Title: PA2659, PepSY domain-containing protein, Pseudomonas aeruginosa

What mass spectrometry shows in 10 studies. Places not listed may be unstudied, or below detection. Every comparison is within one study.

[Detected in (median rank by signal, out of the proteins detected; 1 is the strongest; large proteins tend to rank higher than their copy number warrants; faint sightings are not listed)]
- cultured cells | #1200 of 2800 (7 studies, 350 to 1900)
- cultured cells (Pseudomonas aeruginosa with Pseudomonas phage phiKZ) | #1300 of 3000 (2 studies, 700 to 1900)

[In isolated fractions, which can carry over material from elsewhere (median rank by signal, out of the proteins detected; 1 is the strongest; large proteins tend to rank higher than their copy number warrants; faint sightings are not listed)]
- cultured cells, soluble fraction | #170 of 2200 (1 study)
- cultured cells, cell surface | #190 of 930 (1 study)

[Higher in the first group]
- Pseudomonas aeruginosa clinical isolate LESB58 grown in cation-adjusted Mueller-Hinton broth; hydrogen peroxide (2 h) vs untreated 2 h control: 5.1x (n=4)
- Pseudomonas aeruginosa PAO1 cells; 10 µM D3 vs DMSO: 2.8x (n=4)

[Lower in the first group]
- Pseudomonas aeruginosa clinical isolate LESB58 grown in cation-adjusted Mueller-Hinton broth; aztreonam (4 h) vs untreated 4 h control: 16x (n=4)
- Pseudomonas aeruginosa clinical isolate LESB58 grown in cation-adjusted Mueller-Hinton broth; carbenicillin (4 h) vs untreated 4 h control: 5.9x (n=4)
- Pseudomonas aeruginosa clinical isolate LESB58 grown in cation-adjusted Mueller-Hinton broth; piperacillin (4 h) vs untreated 4 h control: 21x (n=4)
- Pseudomonas aeruginosa clinical isolate LESlike1 grown in cation-adjusted Mueller-Hinton broth; carbenicillin (4 h) vs untreated 4 h control: 2.7x (n=4)